== Pseudomonas aeruginosa PA2762 ((S)-ureidoglycine aminohydrolase cupin domain-containing protein) ==

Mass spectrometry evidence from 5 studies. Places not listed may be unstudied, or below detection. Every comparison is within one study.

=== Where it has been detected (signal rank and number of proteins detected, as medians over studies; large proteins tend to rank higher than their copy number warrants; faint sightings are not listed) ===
cultured cells; rank 1400 of 3800 (4 studies, 770 to 1700)

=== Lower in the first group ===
oxaborole-resistant mutant 10 vs wild type [Pseudomonas aeruginosa cultured in LB medium to early stationary phase]: 2.3× (n=4)
oxaborole-resistant mutant 11 vs wild type [Pseudomonas aeruginosa cultured in LB medium to early stationary phase]: 2.8× (n=4)